Title: pwp1, Periodic tryptophan protein 1 homolog in Danio rerio

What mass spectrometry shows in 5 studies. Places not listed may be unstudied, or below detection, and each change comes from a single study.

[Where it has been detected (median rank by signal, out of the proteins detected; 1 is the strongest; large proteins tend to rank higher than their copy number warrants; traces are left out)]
- embryo: #1800 of 3800 (1 study)
- larval trunk: #3100 of 5700 (1 study)
- larva: #3500 of 6000 (1 study)
- liver: #3500 of 5200 (1 study)

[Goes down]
- zebrafish PAC2 embryonic cell line cultured cells | day 18 (early stationary phase) vs day 7 (mid-exponential phase) | 1.8-fold (n=3)